## 2',3'-cyclic-nucleotide 2'-phosphodiesterase (cpdB) in Salmonella enterica

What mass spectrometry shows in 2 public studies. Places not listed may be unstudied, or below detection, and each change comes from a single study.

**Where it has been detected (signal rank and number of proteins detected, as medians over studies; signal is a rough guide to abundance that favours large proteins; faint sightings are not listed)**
cultured cells: no. 350 of 1600 (2 studies, 260 to 450)

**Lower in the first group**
Salmonella enterica serovar Typhimurium SL1344 cultures grown in LB 0.3 M NaCl for 4 h; 1 mM 3-methylindole vs mock: 1.5-fold (n=4)
Salmonella enterica serovar Typhimurium SL1344 cultures grown in LB 0.3 M NaCl for 4 h; 1 mM 6-methylindole vs mock: 1.4-fold (n=4)
Salmonella enterica serovar Typhimurium SL1344 cultures grown in LB 0.3 M NaCl for 4 h; 1 mM 7-methylindole vs mock: 1.5-fold (n=4)